## Rhodotorula toruloides RHTO_06933 – Sphingolipid C9-methyltransferase

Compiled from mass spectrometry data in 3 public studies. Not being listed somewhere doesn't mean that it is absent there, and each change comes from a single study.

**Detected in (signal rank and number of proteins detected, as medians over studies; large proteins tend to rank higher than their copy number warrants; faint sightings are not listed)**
  cultured cells | #500 of 2800 (3 studies, 410 to 840)

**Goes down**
  120 h stationary phase vs 48 h exponential phase [Rhodotorula toruloides cells grown on xylose in batch bioreactors]: 1.8× (n=3)
  168 h late stationary phase vs 48 h exponential phase [Rhodotorula toruloides cells grown on xylose in batch bioreactors]: 1.5× (n=3)